# Proteins of the membrane fraction of Mycoplasma gallisepticum S6 under normal culture conditions (rows 1–309 of 619)

Mycoplasma gallisepticum is a wall-less bacterium with one of the smallest genomes able to support free-living growth, and it is a poultry pathogen. Cells grown under standard conditions were broken open and separated into membrane and cytoplasmic fractions, and the membrane fraction's proteins were measured by label-free mass spectrometry.

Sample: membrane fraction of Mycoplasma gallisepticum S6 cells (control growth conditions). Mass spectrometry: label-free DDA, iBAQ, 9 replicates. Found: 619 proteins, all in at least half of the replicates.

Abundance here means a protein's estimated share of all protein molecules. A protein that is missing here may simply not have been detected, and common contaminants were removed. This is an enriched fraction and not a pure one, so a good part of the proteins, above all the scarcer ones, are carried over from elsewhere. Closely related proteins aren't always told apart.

rank	symbol	protein id	protein	share (%)	found in
1	gapd	A0A0F6CKH9	Glyceraldehyde-3-phosphate dehydrogenase	2	9/9
2	rpsT	A0A0F6CK21	30S ribosomal protein S20	2	9/9
3	hup_1	A0A0F6CK37	Histone-like DNA-binding superfamily protein	1.9	9/9
4	acoB	A0A0F6CKX6	Pyruvate dehydrogenase E1 subunit beta	1.7	9/9
5	rpsU	A0A0F6CKI3	30S ribosomal protein S21	1.7	9/9
6	tuf	A0A0F6CKA9	Elongation factor Tu	1.5	9/9
7	rpsJ	A0A0F6CJV3	30S ribosomal protein S10	1.5	9/9
8	rpsG	A0A0F6CL24	30S ribosomal protein S7	1.4	9/9
9	clpB	A0A0F6CKY4	ClpB chaperone	1.4	9/9
10	dnaK	A0A0F6CL29	Chaperone protein DnaK	1.3	9/9
11	hup_2	A0A0F6CKR5	Histone-like DNA-binding superfamily protein	1.3	9/9
12	osmC_2	A0A0F6CL19	Peroxyredoxin osmC-like protein	1.3	9/9
13	rplE	A0A0F6CJW6	50S ribosomal protein L5	1.2	9/9
14	GCW_01940	A0A0F6CKK6	VlhA.1.01 variable lipoprotein family protein	1.2	9/9
15	rpoA	A0A0F6CLB1	DNA-directed RNA polymerase subunit alpha	1.2	9/9
16	aceF	A0A0F6CKX5	Dihydrolipoamide acetyltransferase component of pyruvate dehydrogenase complex	0.94	9/9
17	rpmH	A0A0F6CJR6	50S ribosomal protein L34	0.93	9/9
18	rpsM	A0A0F6CLB3	30S ribosomal protein S13	0.91	9/9
19	rpsL	A0A0F6CL25	30S ribosomal protein S12	0.91	9/9
20	rplL	A0A0F6CK41	50S ribosomal protein L7/L12	0.89	9/9
21	rpsF	A0A0F6CL99	30S ribosomal protein S6	0.82	9/9
22	rplA	A0A0F6CLE6	50S ribosomal protein L1	0.78	9/9
23	rplT	A0A0F6CKM0	50S ribosomal protein L20	0.77	9/9
24	pepA	A0A0F6CKU8	Peptidase M17	0.77	9/9
25	rplS	A0A0F6CLA7	50S ribosomal protein L19	0.75	9/9
26	rplK	A0A0F6CLE5	50S ribosomal protein L11	0.73	9/9
27	rplF	A0A0F6CJW9	50S ribosomal protein L6	0.72	9/9
28	GCW_01625	A0A0F6CKF5	Multidrug ABC transporter ATP-binding protein	0.72	9/9
29	GCW_00170	A0A0F6CJT7	Lipoprotein	0.7	9/9
30	dppB	A0A0F6CL11	ABC transporter permease	0.69	9/9
31	rpsK	A0A0F6CLB2	30S ribosomal protein S11	0.67	9/9
32	eno	A0A0F6CKZ5	Enolase	0.66	9/9
33	rplB	A0A0F6CJV7	50S ribosomal protein L2	0.64	9/9
34	rpmB	A0A0F6CL20	50S ribosomal protein L28	0.64	9/9
35	rplP	A0A0F6CJW1	50S ribosomal protein L16	0.63	9/9
36	trxA_2	A0A0F6CLB6	Thioredoxin	0.61	9/9
37	rpsE	A0A0F6CJX1	30S ribosomal protein S5	0.59	9/9
38	acpS	A0A0F6CKQ6	Holo-[acyl-carrier-protein] synthase	0.59	9/9
39	ppa	A0A0F6CKE5	Inorganic pyrophosphatase	0.59	9/9
40	oppA	A0A0F6CL12	Peptide ABC transporter substrate-bindingprotein	0.59	9/9
41	groES	A0A0F6CKX0	10 kDa chaperonin	0.58	9/9
42	dppC	A0A0F6CL10	Peptide ABC transporter permease	0.58	9/9
43	rplO	A0A0F6CJX2	50S ribosomal protein L15	0.57	9/9
44	ptsG_1	A0A0F6CK29	PTS sugar transporter	0.56	9/9
45	pykF	A0A0F6CKX1	Pyruvate kinase	0.56	9/9
46	rpsS	A0A0F6CJV8	30S ribosomal protein S19	0.56	9/9
47	asnC	A0A0F6CKC1	Asparagine--tRNA ligase	0.56	9/9
48	acoA	A0A0F6CKX7	Pyruvate dehydrogenase E1 component subunit alpha	0.55	9/9
49	ldh	A0A0F6CJX6	Lactate dehydrogenase	0.55	9/9
50	rpsO	A0A0F6CJY3	30S ribosomal protein S15	0.55	9/9
51	lon	A0A0F6CKN0	Lon protease	0.54	9/9
52	GCW_01630	A0A0F6CKF6	Multidrug ABC transporter permease	0.53	9/9
53	rpsB	A0A0F6CL14	30S ribosomal protein S2	0.53	9/9
54	rplV	A0A0F6CJV9	50S ribosomal protein L22	0.53	9/9
55	gapA	A0A0F6CK69	Adhesin	0.52	9/9
56	rpmG	A0A0F6CKU2	50S ribosomal protein L33	0.52	9/9
57	nrdF	A0A0F6CJV0	Ribonucleoside-diphosphate reductase	0.51	9/9
58	rpsC	A0A0F6CJW0	30S ribosomal protein S3	0.51	9/9
59	GCW_02540	A0A0F6CKU1	Xaa-Pro aminopeptidase	0.49	9/9
60	eutD	A0A0F6CLA4	Phosphate acetyltransferase	0.48	9/9
61	GCW_02965	A0A0F6CL13	PDxFFG protein	0.48	9/9
62	pgi	A0A0F6CLB9	Glucose-6-phosphate isomerase	0.47	9/9
63	rpmC	A0A0F6CJW2	50S ribosomal protein L29	0.47	9/9
64	rpsD	A0A0F6CL26	30S ribosomal protein S4	0.47	9/9
65	rplD	A0A0F6CJV5	50S ribosomal protein L4	0.46	9/9
66	tig	A0A0F6CKM9	Trigger factor	0.46	9/9
67	groEL	A0A0F6CKW9	60 kDa chaperonin	0.46	9/9
68	GCW_02755	A0A0F6CKX8	NADH oxidase	0.45	9/9
69	rpmF	A0A0F6CK42	50S ribosomal protein L32	0.45	9/9
70	frr	A0A0F6CJZ1	Ribosome-recycling factor	0.44	9/9
71	crmA	A0A0F6CK70	Cytadherence protein A	0.44	9/9
72	rpoB	A0A0F6CK97	DNA-directed RNA polymerase subunit beta	0.43	9/9
73	rplN	A0A0F6CJW4	50S ribosomal protein L14	0.42	9/9
74	rplJ	A0A0F6CK40	50S ribosomal protein L10	0.42	9/9
75	rplI	A0A0F6CL96	50S ribosomal protein L9	0.39	9/9
76	plpA	A0A0F6CKI9	Fibronectin-binding protein	0.37	9/9
77	ispF	A0A0F6CLS8	2-C-methyl-D-erythritol 2,4-cyclodiphosphate synthase	0.37	9/9
78	GCW_00085	A0A0F6CJS5	Ferritin	0.37	9/9
79	tpiA	A0A0F6CL68	Triosephosphate isomerase	0.37	9/9
80	osmC	A0A0F6CKF7	Organic hydroperoxide resistance protein	0.37	9/9
81	GCW_01230	A0A0F6CK95	Glutamine amidotransferase	0.37	9/9
82	topJ	A0A0F6CM14	EAGR-box protein, DnaJ-like protein, may be involved in terminal organelle assembly	0.36	9/9
83	rpoC	A0A0F6CK98	DNA-directed RNA polymerase subunit beta	0.36	9/9
84	pepC_2	A0A0F6CKT8	Aminopeptidase	0.36	9/9
85	GCW_02930	A0A0F6CL06	Lipoprotein	0.36	9/9
86	GCW_03045	A0A0F6CL27	Lipoprotein	0.36	9/9
87	GCW_03135	A0A0F6CL40	Cytadherence high molecular weight protein 1	0.35	9/9
88	rplU	A0A0F6CKM4	50S ribosomal protein L21	0.35	9/9
89	potA	A0A0F6CKW3	Spermidine/putrescine ABC transporterATP-binding protein	0.35	9/9
90	sufC	A0A0F6CKE7	ABC transporter ATP-binding protein	0.35	9/9
91	GCW_01555	A0A0F6CKE2	HAD family hydrolase	0.34	9/9
92	nusA	A0A0F6CK08	Transcription termination/antitermination protein NusA	0.34	9/9
93	rpmA	A0A0F6CKM6	50S ribosomal protein L27	0.34	9/9
94	dps	A0A0F6CK83	DNA-binding ferritin-like protein	0.33	9/9
95	rplC	A0A0F6CJV4	50S ribosomal protein L3	0.33	9/9
96	csn1	A0A0F6CLF2	CRISPR-associated endonuclease Cas9	0.3	9/9
97	GCW_03380	A0A0F6CL82	Bmp domain-containing protein	0.3	9/9
98	rplR	A0A0F6CJX0	50S ribosomal protein L18	0.3	9/9
99	azoR	A0A0F6CL15	FMN dependent NADH:quinone oxidoreductase	0.3	9/9
100	lpd	A0A0F6CKX4	Dihydrolipoyl dehydrogenase	0.29	9/9
101	fruB	A0A0F6CJT4	Phosphocarrier protein HPr	0.29	9/9
102	ybaB	A0A0F6CL84	Nucleoid-associated protein GCW_03390	0.28	9/9
103	rpmE	A0A0F6CK31	50S ribosomal protein L31	0.28	9/9
104	GCW_91852	A0A0F6CLX7	Uncharacterized protein	0.28	9/9
105	tktA_1	A0A0F6CJT5	Transketolase	0.27	9/9
106	ftsH	A0A0F6CJT1	ATP-dependent zinc metalloprotease FtsH	0.27	9/9
107	hlp3	A0A0F6CK66	Cytadherence high molecular weight protein 3	0.27	9/9
108	fba	A0A0F6CLE2	Fructose-bisphosphate aldolase	0.26	9/9
109	GCW_03840	A0A0F6CLG4	Transmembrane protein	0.26	9/9
110	nusG	A0A0F6CLC9	Transcription termination/antitermination protein NusG	0.26	9/9
111	cpsG	A0A0F6CL69	Phosphohexomutase/phosphomannomutase	0.25	9/9
112	atpD_1	A0A0F6CKH5	ATP synthase subunit beta	0.24	9/9
113	rplX	A0A0F6CJW5	50S ribosomal protein L24	0.24	9/9
114	gyrA	A0A0F6CLJ5	DNA gyrase subunit A	0.24	9/9
115	GCW_01775	A0A0F6CKH8	Dehydratase	0.23	9/9
116	GCW_04000	A0A0F6CLI4	Aldehyde dehydrogenase	0.23	9/9
117	trkA	A0A0F6CKS9	Potassium transporter	0.23	9/9
118	GCW_01870	A0A0F6CKJ5	PD-(D/E)XK endonuclease-like domain-containing protein	0.23	9/9
119	gyrB	A0A0F6CLJ6	DNA gyrase subunit B	0.23	9/9
120	deoD	A0A0F6CL73	Uridine phosphorylase	0.23	9/9
121	pepC_1	A0A0F6CKT7	Aminopeptidase	0.22	9/9
122	GCW_01540	A0A0F6CKD9	Uncharacterized protein	0.22	9/9
123	pfkA	A0A0F6CKX2	6-phosphofructokinase	0.22	9/9
124	GCW_03170	A0A0F6CL47	Lipoprotein	0.22	9/9
125	fusA	A0A0F6CL23	Elongation factor G	0.22	9/9
126	spxA	A0A0F6CL35	Regulatory protein	0.22	9/9
127	dnaJ_7	A0A0F6CLJ7	Molecular chaperone DnaJ	0.21	9/9
128	GCW_02275	A0A0F6CKQ7	DivIVA domain-containing protein	0.21	9/9
129	thrS	A0A0F6CK64	Threonine--tRNA ligase	0.21	9/9
130	ileS	A0A0F6CKI7	Isoleucine--tRNA ligase	0.21	9/9
131	arcA_2	A0A0F6CKU3	Arginine deiminase	0.21	9/9
132	greA	A0A0F6CK81	Transcription elongation factor GreA	0.21	9/9
133	tsf	A0A0F6CJY9	Elongation factor Ts	0.21	9/9
134	GCW_03165	A0A0F6CL46	DUF3713 domain-containing protein	0.21	9/9
135	GCW_02495	A0A0F6CKT2	Phospholipid-binding protein	0.21	9/9
136	GCW_01885	A0A0F6CKJ8	Chromosome segregation ATPase Smc	0.21	9/9
137	metG_2	A0A0F6CK50	Methionine--tRNA ligase	0.2	9/9
138	dnaJ_6	A0A0F6CKK1	Molecular chaperone DnaJ	0.2	9/9
139	GCW_00905	A0A0F6CK54	Glutamine amidotransferase	0.2	9/9
140	msrA	A0A0F6CLH6	Peptide methionine sulfoxide reductase MsrA	0.19	9/9
141	pgk	A0A0F6CKI0	Phosphoglycerate kinase	0.19	9/9
142	lysS	A0A0F6CJX8	Lysine--tRNA ligase	0.19	9/9
143	rplM	A0A0F6CKG3	50S ribosomal protein L13	0.18	9/9
144	degV	A0A0F6CLW5	Uncharacterized protein, DegV family	0.18	9/9
145	rpoD	A0A0F6CKP3	RNA polymerase sigma factor SigA	0.18	9/9
146	GCW_03120	A0A0F6CL37	Haloacid dehalogenase	0.18	9/9
147	nrdA	A0A0F6CJU8	Ribonucleoside-diphosphate reductase	0.18	9/9
148	GCW_00980	A0A0F6CK58	Lipoprotein	0.18	9/9
149	licA	A0A0F6CK67	Choline kinase	0.18	9/9
150	gltX	A0A0F6CLI6	Glutamate--tRNA ligase	0.18	9/9
151	GCW_03230	A0A0F6CL57	Putative ribosomal protein	0.17	9/9
152	ackA	A0A0F6CKX9	Acetate kinase	0.17	9/9
153	rnj	A0A0F6CJS6	Ribonuclease J	0.17	9/9
154	ptsA	A0A0F6CJY1	Phosphoenolpyruvate-protein phosphotransferase	0.17	9/9
155	ssb	A0A0F6CL98	Single-stranded DNA-binding protein	0.16	9/9
156	GCW_01355	A0A0F6CKB3	Uncharacterized protein	0.16	9/9
157	GCW_00850	A0A0F6CK45	Lipoprotein	0.16	9/9
158	atpA	A0A0F6CKH3	ATP synthase subunit alpha	0.16	9/9
159	secA	A0A0F6CJT6	Protein translocase subunit SecA	0.16	9/9
160	GCW_01145	A0A0F6CK84	VlhA.3.03 variable lipoprotein family protein	0.16	9/9
161	putA	A0A0F6CK30	Glyceraldehyde-3-phosphate dehydrogenase	0.16	9/9
162	ugpC	A0A0F6CJT9	sn-glycerol-3-phosphate ABC transporterATP-binding protein	0.16	9/9
163	GCW_00550	A0A0F6CJZ9	Multidrug ABC transporter ATP-binding protein	0.15	9/9
164	GCW_00450	A0A0F6CJY4	mRNA degradation ribonucleases J1/J2	0.15	9/9
165	tdk	A0A0F6CLE4	Thymidine kinase	0.15	9/9
166	GCW_03490	A0A0F6CLA3	HAD family hydrolase	0.15	9/9
167	hlp2	A0A0F6CKJ0	Cytadherence high molecular weight protein 2	0.15	9/9
168	GCW_91851	A0A0F6CLX6	Uncharacterized protein	0.15	9/9
169	GCW_03940	A0A0F6CLH8	Uncharacterized protein	0.15	9/9
170	secY	A0A0F6CJX3	Protein translocase subunit SecY	0.15	9/9
171	GCW_00640	A0A0F6CK12	Lipoprotein_10 domain-containing protein	0.15	9/9
172	hpt	A0A0F6CJT0	Hypoxanthine phosphoribosyltransferase	0.14	9/9
173	GCW_01535	A0A0F6CKD8	Flavodoxin	0.14	9/9
174	gpmI	A0A0F6CL67	2,3-bisphosphoglycerate-independent phosphoglycerate mutase	0.14	9/9
175	GCW_02645	A0A0F6CKV7	GntR family HTH transcriptional regulator	0.14	9/9
176	rpsH	A0A0F6CJW8	30S ribosomal protein S8	0.14	9/9
177	GCW_00700	A0A0F6CK22	Putative inner membrane peptidase	0.14	9/9
178	infC	A0A0F6CKL8	Translation initiation factor IF-3	0.14	9/9
179	apt	A0A0F6CK78	Adenine phosphoribosyltransferase	0.14	9/9
180	vlhA.2.01	A0A0F6CKV0	VlhA.2.01 variable lipoprotein family protein	0.13	9/9
181	dppF	A0A0F6CL02	Peptide ABC transporter ATP-binding protein	0.13	9/9
182	GCW_01010	A0A0F6CK62	Trigger-factor-like protein, SurA N-terminal domain	0.13	9/9
183	GCW_01705	A0A0F6CKG7	DUF31 domain-containing protein	0.13	9/9
184	GCW_02295	A0A0F6CKQ9	Putative membrane protein LemA	0.13	9/9
185	infB	A0A0F6CK10	Translation initiation factor IF-2	0.13	9/9
186	GCW_03440	A0A0F6CL94	Lipoprotein	0.13	9/9
187	GCW_02985	A0A0F6CL16	Prominin-like protein, eukaryotic transmembrane protein, stem-cell marker	0.13	9/9
188	deoC_2	A0A0F6CL72	Deoxyribose-phosphate aldolase	0.13	9/9
189	ppnK	A0A0F6CLQ1	NAD kinase	0.13	9/9
190	trpS	A0A0F6CL36	Tryptophan--tRNA ligase	0.13	9/9
191	GCW_03485	A0A0F6CLA2	Mg296 domain-containing protein	0.13	9/9
192	GCW_00815	A0A0F6CK38	DUF1951 domain-containing protein	0.13	9/9
193	pyrH	A0A0F6CJZ0	Uridylate kinase	0.13	9/9
194	uvrA	A0A0F6CJY8	UvrABC system protein A	0.13	9/9
195	GCW_04035	A0A0F6CLJ0	Uncharacterized protein	0.12	9/9
196	GCW_02285	A0A0F6CLN7	Lipoprotein	0.12	9/9
197	GCW_01845	A0A0F6CKJ1	Cytadherence-associated protein	0.12	9/9
198	hrcA	A0A0F6CKL5	Heat-inducible transcription repressor HrcA	0.12	9/9
199	atpD_2	A0A0F6CLD8	F0F1 ATP synthase subunit beta	0.12	9/9
200	GCW_01415	A0A0F6CKC5	Uncharacterized protein	0.11	9/9
201	cbiO	A0A0F6CL65	Cobalt ABC transporter ATP-binding protein	0.11	9/9
202	GCW_01545	A0A0F6CKE0	Uncharacterized protein	0.11	9/9
203	GCW_02155	A0A0F6CKN6	Glycosyl transferase	0.11	9/9
204	topA	A0A0F6CLB7	DNA topoisomerase 1	0.11	9/9
205	GCW_02870	A0A0F6CKZ7	Histidine triad nucleotide-binding protein	0.11	9/9
206	trxB_2	A0A0F6CKV6	Thioredoxin reductase	0.11	9/9
207	potE	A0A0F6CK82	Amino acid permease	0.11	9/9
208	GCW_01810	A0A0F6CKI4	Uncharacterized protein	0.1	9/9
209	serS	A0A0F6CLJ4	Serine--tRNA ligase	0.1	9/9
210	sufB	A0A0F6CKF1	Fe-S cluster assembly protein SufB	0.1	9/9
211	ptc1	A0A0F6CLC2	PP2C-like serine/threonine protein phosphatase	0.1	9/9
212	dnaN	A0A0F6CLJ8	DNA polymerase III subunit beta	0.1	9/9
213	GCW_02185	A0A0F6CKP2	SAM-dependent methyltransferase	0.1	9/9
214	dnaJ_2	A0A0F6CK44	Chaperone protein DnaJ	0.1	9/9
215	GCW_01890	A0A0F6CKJ9	ATP synthase B/B CF(0)	0.1	9/9
216	mgc2	A0A0F6CK68	p32 adhesin	0.1	9/9
217	secE	A0A0F6CLD0	Preprotein translocase subunit SecE	0.099	9/9
218	GCW_01260	A0A0F6CKA1	Uncharacterized protein	0.099	9/9
219	ach1	A0A0F6CK16	Acetyl-CoA hydrolase	0.098	9/9
220	rnr	A0A0F6CKV3	Ribonuclease R	0.097	9/9
221	tyrS	A0A0F6CKF9	Tyrosine--tRNA ligase	0.097	9/9
222	GCW_02800	A0A0F6CKY6	Dihydroxyacetone kinase, DAK2 domain fusion protein YloV	0.096	9/9
223	GCW_02035	A0A0F6CKM1	dUTPase	0.096	9/9
224	hprK	A0A0F6CLI9	HPr kinase/phosphorylase	0.095	9/9
225	thyA	A0A0F6CJV1	Thymidylate synthase	0.094	9/9
226	GCW_03350	A0A0F6CL79	VlhA.3.03 variable lipoprotein family protein	0.092	9/9
227	GCW_02585	A0A0F6CKU7	Uncharacterized protein	0.092	9/9
228	GCW_00175	A0A0F6CJT8	Nuclease	0.091	9/9
229	GCW_01405	A0A0F6CKC3	Uncharacterized protein	0.091	9/9
230	GCW_92659	A0A0F6CM10	Methionine adenosyltransferase	0.091	9/9
231	cysS	A0A0F6CLF7	Cysteine--tRNA ligase	0.091	9/9
232	GCW_00510	A0A0F6CJZ5	Heavy metal transporter CzcA	0.091	9/9
233	rnpA	A0A0F6CJR7	Ribonuclease P protein component	0.09	9/9
234	GCW_01430	A0A0F6CKC7	Sugar ABC transporter ATP-binding protein	0.089	9/9
235	GCW_03620	A0A0F6CLC7	AAA_31 domain-containing protein	0.087	9/9
236	scpB	A0A0F6CLZ1	Segregation and condensation protein B	0.087	9/9
237	glpO	A0A0F6CJS3	Glycerol-3-phosphate dehydrogenase	0.085	9/9
238	rbfA	A0A0F6CK11	Ribosome-binding factor A	0.084	9/9
239	GCW_01920	A0A0F6CKK4	VlhA.5.02 variable lipoprotein family protein	0.084	9/9
240	def	A0A0F6CLC4	Peptide deformylase	0.083	9/9
241	nadD	A0A0F6CKR1	Probable nicotinate-nucleotide adenylyltransferase	0.082	9/9
242	GCW_02015	A0A0F6CKL7	Proline dipeptidase	0.082	9/9
243	grpE	A0A0F6CKK2	Protein GrpE	0.082	9/9
244	pvpA	A0A0F6CL22	Phase-variant protein A (PvpA) domain-containingprotein	0.081	8/9
245	alaS	A0A0F6CK17	Alanine--tRNA ligase	0.081	9/9
246	vlhA	A0A0F6CLZ6	Mycoplasma hemagglutinin VlhA	0.081	9/9
247	vlhA.3.07	A0A0F6CLV9	VlhA.3.07	0.08	9/9
248	rplQ	A0A0F6CLB0	50S ribosomal protein L17	0.08	9/9
249	smc	A0A0F6CLV7	Chromosome partition protein Smc	0.08	9/9
250	uvrB	A0A0F6CJU3	UvrABC system protein B	0.079	9/9
251	rnc	A0A0F6CM11	Ribonuclease 3	0.079	9/9
252	pyrG	A0A0F6CK76	CTP synthase (glutamine hydrolyzing)	0.079	9/9
253	potD	A0A0F6CKW0	Spermidine/putrescine ABC transportersubstrate-binding protein	0.079	9/9
254	GCW_03655	A0A0F6CLD3	DUF2714 domain-containing protein	0.078	9/9
255	GCW_00840	A0A0F6CK43	Uncharacterized protein	0.078	9/9
256	GCW_01155	A0A0F6CK86	VlhA.1.01 variable lipoprotein family protein	0.076	9/9
257	GCW_02135	A0A0F6CKN3	Calcineurin-like phosphoesterase	0.076	9/9
258	prsA	A0A0F6CL62	Ribose-phosphate pyrophosphokinase	0.076	9/9
259	trxA_1	A0A0F6CJY6	Thioredoxin	0.076	9/9
260	mraZ	A0A0F6CKQ4	Transcriptional regulator MraZ	0.075	9/9
261	GCW_03015	A0A0F6CL21	Uncharacterized protein	0.075	9/9
262	ffh	A0A0F6CKF8	Signal recognition particle protein	0.074	9/9
263	GCW_03605	A0A0F6CLC5	MFS transporter	0.074	9/9
264	GCW_03935	A0A0F6CLH7	Helicase SNF2	0.074	9/9
265	ysxC	A0A0F6CL56	Probable GTP-binding protein EngB	0.074	9/9
266	glyS	A0A0F6CKP5	Glycine--tRNA ligase	0.073	9/9
267	GCW_03900	A0A0F6CLH1	Putative peptidase (DUF31)	0.073	9/9
268	GCW_04005	A0A0F6CLI5	Metal-dependent phosphohydrolase	0.072	9/9
269	GCW_00875	A0A0F6CK49	Lipoprotein	0.071	9/9
270	GCW_01085	A0A0F6CK77	Uncharacterized protein	0.07	9/9
271	ftsY	A0A0F6CK60	Signal recognition particle receptor FtsY	0.07	9/9
272	pstB	A0A0F6CJU6	Phosphate ABC transporter ATP-binding protein	0.069	9/9
273	upp	A0A0F6CKG6	Uracil phosphoribosyltransferase	0.069	9/9
274	GCW_01795	A0A0F6CKI2	Uncharacterized protein	0.068	9/9
275	rpsR	A0A0F6CL97	30S ribosomal protein S18	0.068	9/9
276	GCW_02510	A0A0F6CKT5	Uncharacterized protein	0.068	9/9
277	GCW_03805	A0A0F6CLF9	ATPase AAA	0.068	9/9
278	rplW	A0A0F6CJV6	50S ribosomal protein L23	0.066	9/9
279	atpF	A0A0F6CKH1	ATP synthase subunit b	0.066	9/9
280	gatB	A0A0F6CL90	Aspartyl/glutamyl-tRNA(Asn/Gln) amidotransferase subunit B	0.066	9/9
281	asnA	A0A0F6CLA0	Aspartate--ammonia ligase	0.066	9/9
282	GCW_00200	A0A0F6CJU2	Mgp-operon protein 1	0.065	9/9
283	GCW_00430	A0A0F6CLK6	Uncharacterized protein	0.064	9/9
284	trxB_1	A0A0F6CKJ7	Ferredoxin--NADP reductase	0.064	9/9
285	GCW_00420	A0A0F6CJY0	DUF2470 domain-containing protein	0.064	9/9
286	gpsA	A0A0F6CKF3	Glycerol-3-phosphate dehydrogenase	0.063	9/9
287	gatA	A0A0F6CL91	Aspartyl/glutamyl-tRNA amidotransferase subunitA	0.063	9/9
288	aspS	A0A0F6CK74	Aspartate--tRNA ligase	0.063	9/9
289	ychF	A0A0F6CLE3	Ribosome-binding ATPase YchF	0.063	9/9
290	vlhA.2.02	A0A0F6CLP7	VlhA.2.02 variable lipoprotein family protein	0.063	9/9
291	GCW_01385	A0A0F6CKB9	Uncharacterized protein	0.062	9/9
292	rluA_1	A0A0F6CK93	Pseudouridine synthase	0.061	9/9
293	nrdI	A0A0F6CJU9	Protein NrdI	0.061	9/9
294	GCW_02500	A0A0F6CKT3	2,5-diketo-D-gluconic acid reductase	0.06	9/9
295	plsC	A0A0F6CKQ5	1-acyl-sn-glycerol-3-phosphate acyltransferase	0.059	9/9
296	GCW_01325	A0A0F6CKB0	tRNA-binding protein	0.059	9/9
297	hisS	A0A0F6CK73	Histidine--tRNA ligase	0.059	9/9
298	pheS	A0A0F6CLY4	Phenylalanine--tRNA ligase alpha subunit	0.058	9/9
299	pheT	A0A0F6CLY5	Phenylalanine--tRNA ligase beta subunit	0.058	9/9
300	GCW_03240	A0A0F6CL59	Glycosyl transferase	0.058	9/9
301	parE	A0A0F6CKR4	DNA topoisomerase 4 subunit B	0.057	9/9
302	lplA	A0A0F6CKX3	Lipoate--protein ligase	0.057	9/9
303	rpe	A0A0F6CLB8	Ribulose-phosphate 3-epimerase	0.057	9/9
304	tktA_2	A0A0F6CL58	Transketolase	0.056	9/9
305	salX	A0A0F6CLX0	ATP-binding cassette domain of the transporters involved in export of lipoprotein and macrolide, and cell division protein	0.055	9/9
306	GCW_03475	A0A0F6CLA1	Nicotinate phosphoribosyltransferase	0.055	9/9
307	parC	A0A0F6CKR3	DNA topoisomerase (ATP-hydrolyzing)	0.055	9/9
308	GCW_03125	A0A0F6CL38	Haloacid dehalogenase	0.055	9/9
309	GCW_01215	A0A0F6CK92	Protease	0.054	9/9

Ribosomal proteins, glyceraldehyde-3-phosphate dehydrogenase, the pyruvate dehydrogenase subunits and chaperones such as DnaK and ClpB rank high alongside surface lipoproteins and peptide ABC transporter subunits. Because such cytoplasmic proteins outrank most membrane proteins, the preparation evidently retains much cytoplasmic material, including ribosomes, so high rank here does not show that a protein is membrane-bound.